## Pleurotus ostreatus Glycoside hydrolase family 79 protein (PLEOSDRAFT_1057122) [A0A067NFG8]

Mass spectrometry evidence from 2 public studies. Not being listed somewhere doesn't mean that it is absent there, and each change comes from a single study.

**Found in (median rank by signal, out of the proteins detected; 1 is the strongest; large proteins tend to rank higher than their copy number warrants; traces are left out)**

cultured cells [no. 1800 of 3500 (2 studies, 1500 to 2000)]

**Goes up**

xylose only vs glucose only as carbon source — Pleurotus ostreatus mycelium grown in submerged culture — 3.2-fold (n=2)
30% glucose/70% xylose vs glucose only as carbon source — Pleurotus ostreatus mycelium grown in submerged culture — 1.8-fold (n=2)